**Homo sapiens Uncharacterized protein DKFZp781E0833 (DKFZp781E0833)**

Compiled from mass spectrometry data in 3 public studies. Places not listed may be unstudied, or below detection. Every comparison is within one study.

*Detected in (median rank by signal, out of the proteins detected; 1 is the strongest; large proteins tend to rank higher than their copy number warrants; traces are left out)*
- interventricular septum: #1400 of 5400 (1 study)
- macrophages: #2400 of 3900 (1 study)
- MCF7 cells: #4300 of 8900 (1 study)